# Felis catus TKT (Transketolase)

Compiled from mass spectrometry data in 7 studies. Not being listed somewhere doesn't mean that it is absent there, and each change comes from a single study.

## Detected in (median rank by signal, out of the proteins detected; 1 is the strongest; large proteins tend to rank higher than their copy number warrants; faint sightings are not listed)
* renal medulla  #71 of 2400 (1 study)
* brain  #73 of 1300 (1 study)
* oocytes  #120 of 3200 (1 study)
* renal cortex  #120 of 2600 (1 study)
* adipose tissue  #120 of 350 (1 study)
* connective tissue  #470 of 1800 (1 study)
* heart  #360 of 530 (1 study)
* blood serum  #1000 of 1600 (1 study)

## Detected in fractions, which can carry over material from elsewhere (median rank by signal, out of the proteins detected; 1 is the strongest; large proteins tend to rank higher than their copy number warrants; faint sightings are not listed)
* kidney, amyloid fibril extract  #41 of 390 (1 study)